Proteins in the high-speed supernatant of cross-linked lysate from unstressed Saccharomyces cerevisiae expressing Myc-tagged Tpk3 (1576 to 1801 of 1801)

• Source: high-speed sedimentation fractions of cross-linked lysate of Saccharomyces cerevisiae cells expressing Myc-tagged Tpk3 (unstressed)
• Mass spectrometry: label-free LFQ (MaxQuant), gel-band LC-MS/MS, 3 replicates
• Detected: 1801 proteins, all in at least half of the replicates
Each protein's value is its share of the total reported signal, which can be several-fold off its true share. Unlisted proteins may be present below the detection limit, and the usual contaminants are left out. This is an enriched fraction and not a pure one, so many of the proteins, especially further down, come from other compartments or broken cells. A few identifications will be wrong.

| Gene | Name | Abundance (ppm) |
| --- | --- | --- |
| THI22 | Thiamine biosynthesis protein THI22 | 30 |
| RSC30/YHR054C | Chromatin structure-remodeling complex protein RSC30 | 30 |
| NPL4 | Nuclear protein localization protein 4 | 30 |
| DNF1 | Phospholipid-transporting ATPase DNF1 | 30 |
| JEM1 | DnaJ-like chaperone JEM1 | 30 |
| SEC17 | Alpha-soluble NSF attachment protein | 30 |
| TAF2 | Transcription initiation factor TFIID subunit 2 | 30 |
| HPA3 | D-amino-acid N-acetyltransferase HPA3 | 30 |
| EAP1 | Protein EAP1 | 30 |
| CDC24 | Cell division control protein 24 | 30 |
| YOL107W | Transmembrane protein 115 homolog | 30 |
| RRP40 | Exosome complex component RRP40 | 30 |
| BPL1 | Biotin--protein ligase | 30 |
| POL12 | DNA polymerase alpha subunit B | 30 |
| RSC2 | Chromatin structure-remodeling complex subunit RSC2 | 30 |
| CBK1 | Serine/threonine-protein kinase CBK1 | 30 |
| GPT2 | Glycerol-3-phosphate O-acyltransferase 2 | 30 |
| SYH1 | SMY2 homolog 2 | 30 |
| TFS1 | Carboxypeptidase Y inhibitor | 30 |
| PXP2 | Peroxisomal protein 2 | 29 |
| REE1 | Regulation of enolase protein 1 | 29 |
| ARH1 | Probable NADPH:adrenodoxin oxidoreductase, mitochondrial | 29 |
| FAA3 | Long-chain-fatty-acid--CoA ligase 3 | 29 |
| PFF1 | Vacuolar membrane protease | 29 |
| BAP2 | Leu/Val/Ile amino-acid permease | 29 |
| SGV1 | Serine/threonine-protein kinase BUR1 | 29 |
| MCY1 | Putative mitochondrial cysteine synthase | 29 |
| ATG21 | Autophagy-related protein 21 | 29 |
| FES1 | Hsp70 nucleotide exchange factor FES1 | 29 |
| TRM44 | tRNA (uracil-O(2)-)-methyltransferase | 29 |
| ARP8 | Actin-like protein ARP8 | 29 |
| YML082W | Putative cystathionine gamma-synthase YML082W | 28 |
| SNU114 | Pre-mRNA-splicing factor SNU114 | 28 |
| NOP12 | Nucleolar protein 12 | 28 |
| PGC1 | Phosphatidylglycerol phospholipase C | 28 |
| RNA14 | mRNA 3'-end-processing protein RNA14 | 28 |
| NUP60 | Nucleoporin NUP60 | 28 |
| NGL2 | RNA exonuclease NGL2 | 28 |
| SKI6 | Exosome complex component SKI6 | 28 |
| GSY1 | Glycogen [starch] synthase isoform 1 | 28 |
| SIT4 | Serine/threonine-protein phosphatase PP1-1 | 28 |
| MOT1 | TATA-binding protein-associated factor MOT1 | 28 |
| UBA4 | Adenylyltransferase and sulfurtransferase UBA4 | 28 |
| NAS6 | Probable 26S proteasome regulatory subunit p28 | 27 |
| MRPL1 | Large ribosomal subunit protein uL1m | 27 |
| CNA1 | Serine/threonine-protein phosphatase 2B catalytic subunit A1 | 27 |
| RKM1 | Ribosomal lysine N-methyltransferase 1 | 27 |
| SED4 | Putative guanine nucleotide-exchange factor SED4 | 27 |
| COX4 | Cytochrome c oxidase subunit 4, mitochondrial | 27 |
| RSM24 | Small ribosomal subunit protein mS35 | 27 |
| YTA12 | Mitochondrial inner membrane m-AAA protease component YTA12 | 27 |
| OST2 | Dolichyl-diphosphooligosaccharide--protein glycosyltransferase subunit OST2 | 27 |
| KRE5 | Killer toxin-resistance protein 5 | 27 |
| RDL2 | Thiosulfate sulfurtransferase RDL2, mitochondrial | 27 |
| FMP41 | Oxaloacetate tautomerase FMP41, mitochondrial | 27 |
| HAT1 | Histone acetyltransferase type B catalytic subunit | 27 |
| YIM1 | Protein YIM1 | 27 |
| KAP122 | Importin beta-like protein KAP122 | 27 |
| VMS1 | tRNA endonuclease VMS1 | 27 |
| NSG2 | Protein NSG2 | 27 |
| LIP1 | Ceramide synthase subunit LIP1 | 27 |
| LEO1 | RNA polymerase-associated protein LEO1 | 27 |
| AAT1 | Aspartate aminotransferase, mitochondrial | 26 |
| RPN13 | 26S proteasome regulatory subunit RPN13 | 26 |
| DPP1 | Diacylglycerol pyrophosphate phosphatase 1 | 26 |
| EAF3 | Chromatin modification-related protein EAF3 | 26 |
| RAD27 | Flap endonuclease 1 | 26 |
| NOP14 | Nucleolar complex protein 14 | 26 |
| SAP185 | SIT4-associating protein SAP185 | 26 |
| GRX7 | Monothiol glutaredoxin-7 | 26 |
| FUN30 | ATP-dependent helicase FUN30 | 26 |
| LEM3 | Phospholipid-transporting ATPase accessory subunit LEM3 | 25 |
| DIC1 | Mitochondrial dicarboxylate transporter | 25 |
| MON2 | Protein MON2 | 25 |
| COT1 | Vacuolar zinc transporter COT1 | 25 |
| PIN4 | RNA-binding protein PIN4 | 25 |
| TAD3 | tRNA-specific adenosine deaminase subunit TAD3 | 25 |
| AKL1 | Serine/threonine-protein kinase AKL1 | 25 |
| TRS31 | Trafficking protein particle complex subunit 31 | 25 |
| MTO1 | Mitochondrial translation optimization protein 1 | 25 |
| CMK1 | Calcium/calmodulin-dependent protein kinase I | 25 |
| PBY1 | Probable tubulin--tyrosine ligase PBY1 | 25 |
| NUC1 | Mitochondrial nuclease | 25 |
| GNA1 | Glucosamine 6-phosphate N-acetyltransferase | 25 |
| AVL9 | Late secretory pathway protein AVL9 | 25 |
| CLP1 | mRNA cleavage and polyadenylation factor CLP1 | 24 |
| MYO4 | Myosin-4 | 24 |
| YPK3 | Serine/threonine-protein kinase YPK3 | 24 |
| GLC3 | 1,4-alpha-glucan-branching enzyme | 24 |
| YDL144C | Uncharacterized protein YDL144C | 24 |
| MSY1 | Tyrosine--tRNA ligase, mitochondrial | 24 |
| MGM1 | Dynamin-like GTPase MGM1, mitochondrial | 24 |
| RPB10 | DNA-directed RNA polymerases I, II, and III subunit RPABC5 | 24 |
| MLP1 | Protein MLP1 | 24 |
| MDH2 | Malate dehydrogenase, cytoplasmic | 24 |
| SOL1 | 6-phosphogluconolactonase-like protein 1 | 24 |
| YML131W | Uncharacterized membrane protein YML131W | 24 |
| NEO1 | Phospholipid-transporting ATPase NEO1 | 24 |
| YGL082W | Uncharacterized protein YGL082W | 24 |
| PAN3 | PAN2-PAN3 deadenylation complex subunit PAN3 | 23 |
| ELP4 | Elongator complex protein 4 | 23 |
| DRS2 | Phospholipid-transporting ATPase DRS2 | 23 |
| YAK1 | Dual specificity protein kinase YAK1 | 23 |
| SCD6 | Protein SCD6 | 23 |
| MRPL24 | Large ribosomal subunit protein bL28m | 23 |
| NOP6 | Nucleolar protein 6 | 23 |
| KAP120 | Importin beta-like protein KAP120 | 23 |
| PWP2 | Periodic tryptophan protein 2 | 23 |
| MRPL10 | Large ribosomal subunit protein uL15m | 23 |
| RIB1 | GTP cyclohydrolase-2 | 23 |
| SEC22 | Protein transport protein SEC22 | 23 |
| PEP5 | E3 ubiquitin-protein ligase PEP5 | 23 |
| UME1 | Transcriptional regulatory protein UME1 | 23 |
| IRR1 | Cohesin subunit SCC3 | 23 |
| RRP6 | Exosome complex exonuclease RRP6 | 22 |
| PDE2 | 3',5'-cyclic-nucleotide phosphodiesterase 2 | 22 |
| LAS17 | Proline-rich protein LAS17 | 22 |
| PBR1 | Uncharacterized oxidoreductase YNL181W | 22 |
| INM1 | Inositol monophosphatase 1 | 22 |
| MVP1 | Sorting nexin MVP1 | 22 |
| MDR1 | GTPase-activating protein GYP2 | 22 |
| SCT1 | Glycerol-3-phosphate O-acyltransferase 1 | 22 |
| HAL5 | Serine/threonine-protein kinase HAL5 | 22 |
| IOC3 | ISWI one complex protein 3 | 21 |
| CUZ1 | CDC48-associated ubiquitin-like/zinc finger protein 1 | 21 |
| SRP101 | Signal recognition particle receptor subunit alpha homolog | 21 |
| SPE4 | Spermine synthase SPE4 | 21 |
| GPA1 | Guanine nucleotide-binding protein alpha-1 subunit | 21 |
| PRS4 | Ribose-phosphate pyrophosphokinase 4 | 21 |
| SGT1 | Protein SGT1 | 21 |
| CSL4 | Exosome complex component CSL4 | 21 |
| OSM1 | Fumarate reductase 2 | 21 |
| VPS75 | Vacuolar protein sorting-associated protein 75 | 20 |
| URH1 | Uridine nucleosidase | 20 |
| RSM25 | Small ribosomal subunit protein mS23 | 20 |
| STU2 | Protein STU2 | 20 |
| NAN1 | NET1-associated nuclear protein 1 | 20 |
| YAP1802 | Clathrin coat assembly protein AP180B | 20 |
| OCH1 | Initiation-specific alpha-1,6-mannosyltransferase | 20 |
| MCP2 | ABC1 family protein MCP2 | 20 |
| BCS1 | Mitochondrial chaperone BCS1 | 20 |
| ISD11 | Protein ISD11 | 20 |
| ALB1 | Ribosome biogenesis protein ALB1 | 20 |
| YBR053C | Uncharacterized protein YBR053C | 20 |
| SAM50 | Sorting assembly machinery 50 kDa subunit | 20 |
| YGL140C | Uncharacterized membrane protein YGL140C | 20 |
| PBI2 | Protease B inhibitor 2 | 20 |
| NUP116 | Nucleoporin NUP116/NSP116 | 19 |
| YDR391C | Uncharacterized protein YDR391C | 19 |
| SUA7 | Transcription initiation factor IIB | 19 |
| PPA2 | Inorganic pyrophosphatase, mitochondrial | 19 |
| LEC1 | PX domain-containing protein LEC1 | 19 |
| TSR2 | Pre-rRNA-processing protein TSR2 | 19 |
| SEC1 | Protein transport protein SEC1 | 19 |
| COX5A/COX5B | Cytochrome c oxidase subunit 5A, mitochondrial | 19 |
| YHR045W | Putative uncharacterized protein YHR045W | 19 |
| UBX2 | UBX domain-containing protein 2 | 19 |
| SEC66 | Translocation protein SEC66 | 19 |
| MRPS8 | Small ribosomal subunit protein uS8m | 19 |
| VPS27 | Vacuolar protein sorting-associated protein 27 | 19 |
| YMR090W | UPF0659 protein YMR090W | 18 |
| MCM7 | DNA replication licensing factor MCM7 | 18 |
| VID30 | GID complex subunit 1 | 18 |
| NST1 | Stress response protein NST1 | 18 |
| TIP20 | Protein transport protein TIP20 | 18 |
| SNQ2 | Protein SNQ2 | 18 |
| SSQ1 | Iron-sulfur cluster biogenesis chaperone, mitochondrial | 18 |
| IRA2 | Inhibitory regulator protein IRA2 | 18 |
| UTP10 | U3 small nucleolar RNA-associated protein 10 | 18 |
| APD1 | Actin patches distal protein 1 | 18 |
| LAG1 | Ceramide synthase LAG1 | 18 |
| BNA4 | Kynurenine 3-monooxygenase | 18 |
| MGE1 | GrpE protein homolog, mitochondrial | 17 |
| SHE4 | SWI5-dependent HO expression protein 4 | 17 |
| MGR1 | Mitochondrial inner membrane i-AAA protease supercomplex subunit MGR1 | 17 |
| EMC4 | ER membrane protein complex subunit 4 | 17 |
| FCP1 | RNA polymerase II subunit A C-terminal domain phosphatase | 17 |
| CBP2 | Cytochrome B pre-mRNA-processing protein 2 | 16 |
| POL31 | DNA polymerase delta small subunit | 16 |
| THI6 | Thiamine biosynthetic bifunctional enzyme | 16 |
| RPP1 | Ribonuclease P/MRP protein subunit RPP1 | 16 |
| CDC36 | General negative regulator of transcription subunit 2 | 16 |
| PDE1 | 3',5'-cyclic-nucleotide phosphodiesterase 1 | 16 |
| GDH2 | NAD-specific glutamate dehydrogenase | 16 |
| ALD2 | Aldehyde dehydrogenase [NAD(P)+] 1 | 16 |
| YMR178W | Uncharacterized protein YMR178W | 16 |
| EPT1 | Choline/ethanolaminephosphotransferase 1 | 16 |
| YJR096W | Uncharacterized oxidoreductase YJR096W | 16 |
| SHQ1 | Protein SHQ1 | 16 |
| NHP10 | Non-histone protein 10 | 15 |
| VTC5 | Vacuole transporter chaperone complex subunit 5 | 15 |
| YPL247C | WD repeat-containing protein YPL247C | 15 |
| LYP1 | Lysine-specific permease | 15 |
| BET2 | Geranylgeranyl transferase type-2 subunit beta | 15 |
| TPK2 | cAMP-dependent protein kinase type 2 | 15 |
| ECM21 | Protein ECM21 | 14 |
| RXT2 | Transcriptional regulatory protein RXT2 | 14 |
| ALG5 | Dolichyl-phosphate beta-glucosyltransferase | 14 |
| CSC1 | Calcium permeable stress-gated cation channel 1 | 14 |
| TIM21 | Mitochondrial import inner membrane translocase subunit TIM21 | 14 |
| UTR4 | Enolase-phosphatase E1 | 13 |
| ATP7 | ATP synthase subunit d, mitochondrial | 13 |
| YPK9 | Vacuolar cation-transporting ATPase YPK9 | 13 |
| AIM21 | Altered inheritance of mitochondria protein 21 | 13 |
| PTC7 | Protein phosphatase 2C homolog 7, mitochondrial | 13 |
| STR2 | Cystathionine gamma-synthase | 13 |
| NAM2 | Leucine--tRNA ligase, mitochondrial | 13 |
| YIP5 | Protein YIP5 | 13 |
| XKS1 | Xylulose kinase | 13 |
| BUD2 | Inhibitory regulator protein BUD2/CLA2 | 13 |
| PAP2 | Poly(A) RNA polymerase protein 2 | 12 |
| SUA5 | Threonylcarbamoyl-AMP synthase | 12 |
| RMT2 | Protein arginine N-methyltransferase 2 | 12 |
| RRP8 | 25S rRNA (adenine(645)-N(1))-methyltransferase | 12 |
| NOC4 | Nucleolar complex protein 4 | 12 |
| MSC1 | Meiotic sister chromatid recombination protein 1 | 12 |
| MRPL11 | Large ribosomal subunit protein uL10m | 12 |
| GDB1 | Glycogen debranching enzyme | 12 |
| ATM1 | Iron-sulfur clusters transporter ATM1, mitochondrial | 12 |
| IFM1 | Translation initiation factor IF-2, mitochondrial | 12 |
| TIM54 | Mitochondrial import inner membrane translocase subunit TIM54 | 11 |
| UTP9 | U3 small nucleolar RNA-associated protein 9 | 11 |
| FIS1 | Mitochondrial fission 1 protein | 11 |
| RGP1 | Guanine nucleotide exchange factor subunit RGP1 | 10 |
| SOL4 | 6-phosphogluconolactonase 4 | 9.9 |
| UTP6 | U3 small nucleolar RNA-associated protein 6 | 7.4 |